# rpsG (Small ribosomal subunit protein uS7), Clostridioides difficile

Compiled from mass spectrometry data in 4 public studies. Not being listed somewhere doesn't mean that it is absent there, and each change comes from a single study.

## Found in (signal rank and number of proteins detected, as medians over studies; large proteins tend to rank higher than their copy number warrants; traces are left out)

  cultured cells: #28 of 1600 (3 studies, 8 to 73)
  cultured cells (Clostridioides difficile with Agathobacter rectalis): #40 of 1700 (1 study)
  spores: #720 of 1100 (1 study)

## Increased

  Clostridioides difficile 630 grown anaerobically in mGAM medium; co-culture with Agathobacter rectalis vs mono-culture: 1.5x (n=4)